AKR1B1 Aldo-keto reductase family 1 member B in Macaca fascicularis

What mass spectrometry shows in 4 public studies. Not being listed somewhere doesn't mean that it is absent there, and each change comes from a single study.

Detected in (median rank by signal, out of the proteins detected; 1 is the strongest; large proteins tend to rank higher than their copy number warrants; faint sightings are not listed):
spinal cord | rank 170 of 5200 (1 study)
cerebral cortex | rank 370 of 5300 (1 study)
sperm | rank 300 of 1500 (1 study)
liver | rank 700 of 4300 (1 study)

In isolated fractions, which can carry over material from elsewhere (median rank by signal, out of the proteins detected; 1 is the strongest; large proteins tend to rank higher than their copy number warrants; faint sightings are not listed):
cerebral cortex, synaptosomes | rank 910 of 7900 (1 study)